Homo sapiens UGT2B10 UDP-glucuronosyltransferase 2B10

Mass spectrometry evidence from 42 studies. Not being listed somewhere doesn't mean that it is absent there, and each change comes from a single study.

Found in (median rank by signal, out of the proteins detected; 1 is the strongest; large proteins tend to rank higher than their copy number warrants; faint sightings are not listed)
primary hepatocytes; rank 350 of 4900 (3 studies, 130 to 360)
hepatocyte spheroids; rank 320 of 3200 (3 studies, 270 to 780)
hepatocytes; rank 380 of 3500 (7 studies, 190 to 440)
liver spheroids; rank 390 of 3700 (2 studies, 300 to 480)
liver; rank 450 of 4700 (20 studies, middle half 300 to 880)
metastatic pancreatic ductal adenocarcinoma tumor; rank 2000 of 7000 (1 study)
bile duct; rank 1700 of 4600 (1 study)
kidney; rank 3400 of 6400 (1 study)
HepG2 cells; rank 4200 of 8200 (7 studies, 3800 to 4700)

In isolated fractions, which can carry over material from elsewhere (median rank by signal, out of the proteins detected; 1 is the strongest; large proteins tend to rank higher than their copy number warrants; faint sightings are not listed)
liver, microsomes; rank 70 of 3800 (1 study)
primary hepatocytes, culture medium; rank 76 of 870 (1 study)
liver, low-speed pellet; rank 260 of 3600 (1 study)

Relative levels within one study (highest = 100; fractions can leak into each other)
hepatocytes 100, Kupffer cells 8

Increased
22Rv1 prostate cancer cells vs benign RWPE-1 cells, both in MEM [human 22Rv1 prostate cancer cells vs human RWPE-1 benign prostate epithelial cells]: quantified only in 22Rv1 (n=3)
hepatocellular carcinoma vs intrahepatic cholangiocarcinoma on normal liver [fresh-frozen tumour tissue from patients with liver or bile duct cancers]: 11x (n=6)

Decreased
day 17 of differentiation vs day 0 [human induced pluripotent stem cells differentiated into keratinocytes in culture]: 1.7x (n=5)
hepatocellular carcinoma tumor vs adjacent non-tumor tissue [liver tissue from patients with hepatocellular carcinoma]: 12x (n=124)
hepatocellular carcinoma tumor vs matched adjacent non-tumor tissue [liver tissue of hepatocellular carcinoma patients]: 6.2x (n=8)
hepatocellular carcinoma tumor vs adjacent non-tumorous liver [immune cell-depleted cell pellets (tumor, hepatocyte and stromal cells) from liver tissue of patients with hepatocellular carcinoma]: 2.7x (n=29)

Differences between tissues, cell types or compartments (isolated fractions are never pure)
hepatic stellate cells vs hepatocytes [Homo sapiens]: quantified only in Hepatocytes (n=3)
liver sinusoidal endothelial cells vs hepatocytes [Homo sapiens]: quantified only in Hepatocytes (n=3)